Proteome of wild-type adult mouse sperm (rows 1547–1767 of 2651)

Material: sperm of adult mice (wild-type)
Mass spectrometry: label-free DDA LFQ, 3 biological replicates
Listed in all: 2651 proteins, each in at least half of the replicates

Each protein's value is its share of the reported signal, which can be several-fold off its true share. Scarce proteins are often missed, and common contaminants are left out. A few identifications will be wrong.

Tm7sf2 (Delta(14)-sterol reductase TM7SF2) [Q71KT5]: 46 ppm; Gstz1 (Maleylacetoacetate isomerase) [Q9WVL0]: 46 ppm; Ube4a (Ubiquitin conjugation factor E4 A) [E9Q735]: 46 ppm; Hmgb2 (High mobility group protein B2) [P30681]: 46 ppm; Glmn (Glomulin) [Q8BZM1]: 46 ppm; Cavin1 (Caveolae-associated protein 1) [O54724]: 45 ppm; Ephx2 (Bifunctional epoxide hydrolase 2) [P34914]: 45 ppm; Slc31a1 (High affinity copper uptake protein 1) [Q8K211]: 45 ppm, found in 2 of 3; Aco1 (Cytoplasmic aconitate hydratase) [P28271]: 45 ppm; Fhl1 (Four and a half LIM domains protein 1) [P97447]: 45 ppm; Glyctk (Glycerate kinase) [Q8QZY2]: 45 ppm; Prpsap1 (Phosphoribosyl pyrophosphate synthase-associated protein 1) [Q9D0M1]: 45 ppm; Gm8300 (Eukaryotic translation initiation factor 1A, X-chromosomal) [Q3UTA4]: 45 ppm; Cops6 (COP9 signalosome complex subunit 6) [O88545]: 45 ppm; Defb19 (Beta-defensin 19) [Q8K3I8]: 45 ppm; Camk4 (Calcium/calmodulin-dependent protein kinase type IV) [P08414]: 44 ppm; Parl (Presenilin-associated rhomboid-like protein, mitochondrial) [Q5XJY4]: 44 ppm; Rtn3 (Reticulon-3) [Q9ES97]: 44 ppm; Wbp11 (WW domain-binding protein 11) [Q923D5]: 44 ppm, found in 2 of 3; Slc6a6 (Sodium- and chloride-dependent taurine transporter) [O35316]: 44 ppm; C1qbp (Complement component 1 Q subcomponent-binding protein, mitochondrial) [O35658]: 44 ppm; Tpr (Nucleoprotein TPR) [F6ZDS4]: 44 ppm; Selenbp1/Selenbp2 (Methanethiol oxidase) [P17563]: 44 ppm; Pnp (Purine nucleoside phosphorylase) [P23492]: 44 ppm; Eci2 (Enoyl-CoA delta isomerase 2) [Q9WUR2]: 44 ppm; Pex14 (Peroxisomal membrane protein PEX14) [Q9R0A0]: 44 ppm.
Agfg1 (Arf-GAP domain and FG repeat-containing protein 1) [Q8K2K6]: 44 ppm; Fmo2 (Dimethylaniline monooxygenase [N-oxide-forming] 2) [Q8K2I3]: 44 ppm; Ncln (BOS complex subunit NCLN) [Q8VCM8]: 44 ppm; Gm50092 (Predicted gene, 50092) [A0A3Q4EGK1]: 44 ppm; Rbm3 (RNA-binding protein 3) [O89086]: 44 ppm; Pdia5 (Protein disulfide-isomerase A5) [Q921X9]: 44 ppm; Ubxn4 (UBX domain-containing protein 4) [Q8VCH8]: 43 ppm; Matr3 (Matrin-3) [Q8K310]: 43 ppm; Txnrd3 (Thioredoxin reductase 3) [Q99MD6]: 43 ppm; Aup1 (Lipid droplet-regulating VLDL assembly factor AUP1) [P70295]: 43 ppm; Rabggta (Geranylgeranyl transferase type-2 subunit alpha) [Q9JHK4]: 43 ppm; Irgm1 (Immunity-related GTPase family M protein 1) [Q60766]: 43 ppm; Hnrnpab (Heterogeneous nuclear ribonucleoprotein A/B) [Q99020]: 43 ppm; Dhrs7 (Dehydrogenase/reductase SDR family member 7) [Q9CXR1]: 43 ppm; Ctnna1 (Catenin alpha-1) [P26231]: 43 ppm; Idi1 (Isopentenyl-diphosphate Delta-isomerase 1) [P58044]: 43 ppm; Tsn (Translin) [Q62348]: 43 ppm; Samm50 (Sorting and assembly machinery component 50 homolog) [Q8BGH2]: 43 ppm; Psme2 (Proteasome activator complex subunit 2) [P97372]: 43 ppm; Cpt1a (Carnitine O-palmitoyltransferase 1, liver isoform) [P97742]: 43 ppm; Yipf4 (Protein YIPF4) [Q8C407]: 43 ppm; Srsf3 (Serine/arginine-rich splicing factor 3) [P84104]: 43 ppm; Nubpl (Iron-sulfur cluster transfer protein NUBPL) [Q9CWD8]: 43 ppm; Snrpd2 (Small nuclear ribonucleoprotein Sm D2) [P62317]: 42 ppm, found in 2 of 3; Cat (Catalase) [P24270]: 42 ppm; Acads (Short-chain specific acyl-CoA dehydrogenase, mitochondrial) [Q07417]: 42 ppm.
Stard6 (StAR-related lipid transfer protein 6) [P59096]: 42 ppm; Cnbp (CCHC-type zinc finger nucleic acid binding protein) [P53996]: 42 ppm; Gaa (Lysosomal alpha-glucosidase) [P70699]: 42 ppm; Nudt3 (Diphosphoinositol polyphosphate phosphohydrolase 1) [Q9JI46]: 42 ppm; Psmf1 (Proteasome inhibitor PI31 subunit) [Q8BHL8]: 42 ppm; Ubtd1 (Ubiquitin domain-containing protein 1) [Q91WB7]: 42 ppm; Bcs1l (Mitochondrial chaperone BCS1) [Q9CZP5]: 42 ppm; Dpm1 (Dolichol-phosphate mannosyltransferase subunit 1) [O70152]: 42 ppm; Rcn2 (Reticulocalbin-2) [Q8BP92]: 42 ppm; Aldh18a1 (Delta-1-pyrroline-5-carboxylate synthase) [Q9Z110]: 42 ppm; Hsd17b7 (3-keto-steroid reductase/17-beta-hydroxysteroid dehydrogenase 7) [O88736]: 42 ppm; Mtnd1 (NADH-ubiquinone oxidoreductase chain 1) [P03888]: 42 ppm; Ppil1 (Peptidyl-prolyl cis-trans isomerase-like 1) [Q9D0W5]: 41 ppm; Apmap (Adipocyte plasma membrane-associated protein) [Q9D7N9]: 41 ppm; Lum (Lumican) [P51885]: 41 ppm; Plgrkt (Plasminogen receptor (KT)) [Q9D3P8]: 41 ppm; Pde10a (cAMP and cAMP-inhibited cGMP 3',5'-cyclic phosphodiesterase 10A) [Q8CA95]: 41 ppm; Srsf7 (Serine/arginine-rich splicing factor 7) [Q8BL97]: 41 ppm; Eif3b (Eukaryotic translation initiation factor 3 subunit B) [Q8JZQ9]: 41 ppm; Mlycd (Malonyl-CoA decarboxylase, mitochondrial) [Q99J39]: 41 ppm; Akr1b10 (aldose reductase) [G5E895]: 41 ppm; Pygb (Glycogen phosphorylase, brain form) [Q8CI94]: 41 ppm; Fdxr (NADPH:adrenodoxin oxidoreductase, mitochondrial) [Q61578]: 41 ppm; Cst12 (Cystatin-12) [Q9DAN8]: 41 ppm; Cbr2 (Carbonyl reductase [NADPH] 2) [P08074]: 41 ppm; Izumo2 (Izumo sperm-egg fusion protein 2) [Q9DA16]: 41 ppm.
Slco2a1 (Solute carrier organic anion transporter family member 2A1) [Q9EPT5]: 41 ppm; Cdc37 (Hsp90 co-chaperone Cdc37) [Q61081]: 41 ppm; Dhrs11 (Dehydrogenase/reductase SDR family member 11) [Q3U0B3]: 41 ppm; Copb2 (Coatomer subunit beta') [O55029]: 40 ppm; Cybc1 (Cytochrome b-245 chaperone 1) [Q3TYS2]: 40 ppm; Plscr1l1 (Phospholipid scramblase) [Q3V0U0]: 40 ppm; Ifi30 (Gamma-interferon-inducible lysosomal thiol reductase) [Q9ESY9]: 40 ppm; Snap23 (Synaptosomal-associated protein 23) [O09044]: 40 ppm; Eif3l (Eukaryotic translation initiation factor 3 subunit L) [Q8QZY1]: 40 ppm; Hacl1 (2-hydroxyacyl-CoA lyase 1) [Q9QXE0]: 40 ppm; Gspt1 (Eukaryotic peptide chain release factor GTP-binding subunit ERF3A) [Q8R050]: 40 ppm; Carhsp1 (Calcium-regulated heat stable protein 1) [Q9CR86]: 40 ppm; Triap1 (TP53-regulated inhibitor of apoptosis 1) [Q9D8Z2]: 40 ppm; Slc30a1 (Proton-coupled zinc antiporter SLC30A1) [Q60738]: 40 ppm; Galc (Galactocerebrosidase) [P54818]: 40 ppm; Synj2bp (Synaptojanin-2-binding protein) [Q9D6K5]: 40 ppm; Abracl (Costars family protein ABRACL) [Q4KML4]: 40 ppm; Mboat2 (Membrane-bound glycerophospholipid O-acyltransferase 2) [Q8R3I2]: 40 ppm; Nptn (Neuroplastin) [P97300]: 40 ppm; Gfer (FAD-linked sulfhydryl oxidase ALR) [P56213]: 40 ppm; Cd55b (Complement decay-accelerating factor transmembrane isoform) [Q61476]: 40 ppm; Rbp1 (Retinol-binding protein 1) [Q00915]: 40 ppm; Srsf5 (Serine/arginine-rich splicing factor 5) [O35326]: 40 ppm; Gm4922 (Sperm motility kinase Z) [Q8C0N0]: 40 ppm; Decr2 (Peroxisomal 2,4-dienoyl-CoA reductase [(3E)-enoyl-CoA-producing]) [Q9WV68]: 40 ppm; Mogs (Mannosyl-oligosaccharide glucosidase) [Q80UM7]: 40 ppm.
Qars1 (Glutamine--tRNA ligase) [Q8BML9]: 39 ppm; Glb1l3 (Beta-galactosidase-1-like protein 3) [A2RSQ1]: 39 ppm; Hspa1b/Hspa1a (Heat shock 70 kDa protein 1B) [P17879]: 39 ppm; Hbb-b2 (Hemoglobin subunit beta-2) [P02089]: 39 ppm, found in 2 of 3; Copa (Coatomer subunit alpha) [Q8CIE6]: 39 ppm; Fads1 (Acyl-CoA (8-3)-desaturase) [Q920L1]: 39 ppm; Arpc2 (Actin-related protein 2/3 complex subunit 2) [Q9CVB6]: 39 ppm; Msra (Mitochondrial peptide methionine sulfoxide reductase) [Q9D6Y7]: 39 ppm; Bri3bp (BRI3-binding protein) [Q8BXV2]: 39 ppm; Aga (N(4)-(beta-N-acetylglucosaminyl)-L-asparaginase) [Q64191]: 39 ppm; M6pr (Cation-dependent mannose-6-phosphate receptor) [P24668]: 39 ppm; Slc25a25 (Mitochondrial adenyl nucleotide antiporter SLC25A25) [A2ASZ8]: 39 ppm; Dynlrb2 (Dynein light chain roadblock-type 2) [Q9DAJ5]: 39 ppm; Nup98 (Nuclear pore complex protein Nup98-Nup96) [Q6PFD9]: 39 ppm; Usp14 (Ubiquitin carboxyl-terminal hydrolase 14) [Q9JMA1]: 39 ppm; Got1 (Aspartate aminotransferase, cytoplasmic) [P05201]: 39 ppm; Snrpd3 (Small nuclear ribonucleoprotein Sm D3) [P62320]: 39 ppm; Ctps1 (CTP synthase 1) [P70698]: 39 ppm; Hras (GTPase HRas) [Q61411]: 39 ppm; Ppp6c (Serine/threonine-protein phosphatase 6 catalytic subunit) [Q9CQR6]: 39 ppm; Myof (Myoferlin) [Q69ZN7]: 39 ppm; Cav1 (Caveolin-1) [P49817]: 39 ppm; Ddah2 (Putative hydrolase DDAH2) [Q99LD8]: 39 ppm; Ap1m1 (AP-1 complex subunit mu-1) [P35585]: 39 ppm; Nfu1 (NFU1 iron-sulfur cluster scaffold homolog, mitochondrial) [Q9QZ23]: 38 ppm; Eif3i (Eukaryotic translation initiation factor 3 subunit I) [Q9QZD9]: 38 ppm.
Psat1 (Phosphoserine aminotransferase) [Q99K85]: 38 ppm; Slc25a19 (Mitochondrial thiamine pyrophosphate carrier) [Q9DAM5]: 38 ppm; Pigu (GPI-anchor transamidase component PIGU) [Q8K358]: 38 ppm; Git1 (ARF GTPase-activating protein GIT1) [Q68FF6]: 38 ppm; Get3 (ATPase GET3) [O54984]: 38 ppm; Rtn1 (Reticulon-1) [Q8K0T0]: 38 ppm, found in 2 of 3; Rpe (Ribulose-phosphate 3-epimerase) [Q8VEE0]: 38 ppm; Cox20 (Cytochrome c oxidase assembly protein COX20, mitochondrial) [Q9D7J4]: 38 ppm; Nrdc (Nardilysin) [Q8BHG1]: 38 ppm; Dcaf7 (DDB1- and CUL4-associated factor 7) [P61963]: 38 ppm; Cops4 (COP9 signalosome complex subunit 4) [O88544]: 38 ppm; Psme4 (Proteasome activator complex subunit 4) [Q5SSW2]: 38 ppm; Alg5 (Dolichyl-phosphate beta-glucosyltransferase) [Q9DB25]: 38 ppm; Cdipt (CDP-diacylglycerol--inositol 3-phosphatidyltransferase) [Q8VDP6]: 38 ppm; Ubr4 (E3 ubiquitin-protein ligase UBR4) [A2AN08]: 38 ppm; Bcat2 (Branched-chain-amino-acid aminotransferase, mitochondrial) [O35855]: 38 ppm; Rabep2 (Rab GTPase-binding effector protein 2) [Q91WG2]: 37 ppm; Reep5 (Receptor expression-enhancing protein 5) [Q60870]: 37 ppm; Ppme1 (Protein phosphatase methylesterase 1) [Q8BVQ5]: 37 ppm; Sirt5 (NAD-dependent protein deacylase sirtuin-5, mitochondrial) [Q8K2C6]: 37 ppm; Grk4/Grk6 (G protein-coupled receptor kinase 4) [O70291]: 37 ppm; Lyplal1 (Lysophospholipase-like protein 1) [Q3UFF7]: 37 ppm; Fbl (rRNA 2'-O-methyltransferase fibrillarin) [P35550]: 37 ppm; Emc8 (ER membrane protein complex subunit 8) [O70378]: 37 ppm; Hmgcl (Hydroxymethylglutaryl-CoA lyase, mitochondrial) [P38060]: 37 ppm; Tbl2 (Transducin beta-like protein 2) [Q9R099]: 37 ppm.
Ano1 (Anoctamin-1) [Q8BHY3]: 37 ppm; Pate1 (Prostate and testis expressed 1) [E9Q658]: 37 ppm; Nap1l1 (Nucleosome assembly protein 1-like 1) [P28656]: 37 ppm; Pdcd6 (Programmed cell death protein 6) [P12815]: 37 ppm; Gdi1 (Rab GDP dissociation inhibitor alpha) [P50396]: 37 ppm; Set (Protein SET) [Q9EQU5]: 37 ppm; Ist1 (IST1 homolog) [Q9CX00]: 37 ppm; Emc1 (ER membrane protein complex subunit 1) [Q8C7X2]: 37 ppm; Nup35 (Nucleoporin NUP35) [Q8R4R6]: 37 ppm; Srsf1 (Serine/arginine-rich splicing factor 1) [Q6PDM2]: 37 ppm; Hnrnph2 (Heterogeneous nuclear ribonucleoprotein H2) [P70333]: 37 ppm; Sephs2 (Selenide, water dikinase 2) [P97364]: 37 ppm; Galnt1 (Polypeptide N-acetylgalactosaminyltransferase 1) [O08912]: 36 ppm; Cd47 (Leukocyte surface antigen CD47) [Q61735]: 36 ppm; Hexa (Beta-hexosaminidase subunit alpha) [P29416]: 36 ppm; Alyref/Alyref2 (THO complex subunit 4) [O08583]: 36 ppm; Pdlim1 (PDZ and LIM domain protein 1) [O70400]: 36 ppm, found in 2 of 3; Mthfs (5-formyltetrahydrofolate cyclo-ligase) [Q9D110]: 36 ppm; Dusp3 (Dual specificity protein phosphatase 3) [Q9D7X3]: 36 ppm; Gc (Vitamin D-binding protein) [P21614]: 36 ppm; Myh10 (Myosin-10) [Q61879]: 36 ppm; Septin7 (Septin-7) [O55131]: 36 ppm; Mpst (3-mercaptopyruvate sulfurtransferase) [Q99J99]: 36 ppm; Siae (Sialate O-acetylesterase) [P70665]: 36 ppm; Rbbp9 (Serine hydrolase RBBP9) [O88851]: 36 ppm; Rab8b (Ras-related protein Rab-8B) [P61028]: 36 ppm.
Gns (N-acetylglucosamine-6-sulfatase) [Q8BFR4]: 36 ppm; Thrap3 (Thyroid hormone receptor-associated protein 3) [Q569Z6]: 36 ppm; Lrrc36 (Leucine-rich repeat-containing protein 36) [Q3V0M2]: 36 ppm; Enah (Protein enabled homolog) [Q03173]: 36 ppm; Copg1 (Coatomer subunit gamma-1) [Q9QZE5]: 35 ppm; Abhd16a (Phosphatidylserine lipase ABHD16A) [Q9Z1Q2]: 35 ppm; Bckdha (2-oxoisovalerate dehydrogenase subunit alpha, mitochondrial) [P50136]: 35 ppm; Wfdc3 (WAP four-disulfide core domain protein 3) [Q14AE4]: 35 ppm; Timm21 (Mitochondrial import inner membrane translocase subunit Tim21) [Q8CCM6]: 35 ppm; Catsper4 (Cation channel sperm-associated protein 4) [Q8BVN3]: 35 ppm; Mipep (Mitochondrial intermediate peptidase) [A6H611]: 35 ppm; Nup133 (Nuclear pore complex protein Nup133) [Q8R0G9]: 35 ppm, found in 2 of 3; Pafah1b1 (Platelet-activating factor acetylhydrolase IB subunit beta) [P63005]: 35 ppm; Ddx3x (ATP-dependent RNA helicase DDX3X) [Q62167]: 35 ppm; Ugt1a7 (UDP-glucuronosyltransferase 1A7) [Q6ZQM8]: 35 ppm; Lrrc1 (Leucine-rich repeat-containing protein 1) [Q80VQ1]: 35 ppm; Slc22a16 (Solute carrier family 22 member 16) [Q497L8]: 35 ppm; Cfl2 (Cofilin-2) [P45591]: 35 ppm; Ormdl2 (ORM1-like protein 2) [Q9CQZ0]: 35 ppm; Apod (Apolipoprotein D) [P51910]: 35 ppm; Pecr (Peroxisomal trans-2-enoyl-CoA reductase) [Q99MZ7]: 35 ppm; Ift80 (Intraflagellar transport protein 80 homolog) [Q8K057]: 35 ppm, found in 2 of 3; Adi1 (Acireductone dioxygenase) [Q99JT9]: 35 ppm; Pla2g7 (Platelet-activating factor acetylhydrolase) [Q60963]: 35 ppm; Entpd6 (Ectonucleoside triphosphate diphosphohydrolase 6) [Q3U0P5]: 34 ppm; Lin7c (Protein lin-7 homolog C) [O88952]: 34 ppm.
Cds1 (Phosphatidate cytidylyltransferase 1) [P98191]: 34 ppm; Gps1 (COP9 signalosome complex subunit 1) [Q99LD4]: 34 ppm; Mtx1 (Metaxin-1) [P47802]: 34 ppm; Ufd1 (Ubiquitin recognition factor in ER-associated degradation protein 1) [P70362]: 34 ppm; Slc47a2 (Multidrug and toxin extrusion protein 2) [Q3V050]: 34 ppm; Eif3k (Eukaryotic translation initiation factor 3 subunit K) [Q9DBZ5]: 34 ppm; Vtn (Vitronectin) [P29788]: 34 ppm; Adss2 (Adenylosuccinate synthetase isozyme 2) [P46664]: 34 ppm; Xpnpep3 (Xaa-Pro aminopeptidase 3) [B7ZMP1]: 34 ppm; Ap2m1 (AP-2 complex subunit mu) [P84091]: 34 ppm; Hnrnpf (Heterogeneous nuclear ribonucleoprotein F) [Q9Z2X1]: 33 ppm; Sec61g (Protein transport protein Sec61 subunit gamma) [P60060]: 33 ppm; Abcb6 (ATP-binding cassette sub-family B member 6) [Q9DC29]: 33 ppm.